Tc00.1047053508277.140 (phosphomevalonate kinase) in Trypanosoma cruzi

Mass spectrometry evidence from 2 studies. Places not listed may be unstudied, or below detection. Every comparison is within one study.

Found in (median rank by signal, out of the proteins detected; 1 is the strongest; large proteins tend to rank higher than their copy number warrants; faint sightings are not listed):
epimastigotes; no. 500 of 7500 (1 study)
cultured cells; no. 450 of 3200 (1 study)
amastigotes; no. 940 of 4700 (1 study)
cultured cells (Trypanosoma cruzi with Rattus norvegicus); no. 870 of 3100 (1 study)
trypomastigotes; no. 950 of 3400 (1 study)

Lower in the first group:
metacyclic trypomastigotes vs epimastigotes, in Trypanosoma cruzi Sylvio X10 metacyclic trypomastigotes purified from culture vs Trypanosoma cruzi Sylvio X10 epimastigotes from axenic culture: 1.4-fold (n=4)
amastigotes vs epimastigotes, in Trypanosoma cruzi Sylvio X10 amastigotes purified from infected H9-C2 cardiomyocyte cultures vs Trypanosoma cruzi Sylvio X10 epimastigotes from axenic culture: 1.8-fold (n=4)